Bacillus subtilis D-aminopeptidase (dppA)

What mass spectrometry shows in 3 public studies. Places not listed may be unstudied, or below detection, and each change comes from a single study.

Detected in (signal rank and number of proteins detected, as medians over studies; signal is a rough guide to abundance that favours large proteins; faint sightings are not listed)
spores	rank 540 of 1500 (2 studies, 450 to 630)
pellicle biofilm	rank 850 of 2500 (1 study)

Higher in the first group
20 h vs 8 h of biofilm growth, in pellicle biofilm of Bacillus subtilis NCIB 3610: 4.2-fold (n=3)
32 h vs 8 h of biofilm growth, in pellicle biofilm of Bacillus subtilis NCIB 3610: 8.1-fold (n=3)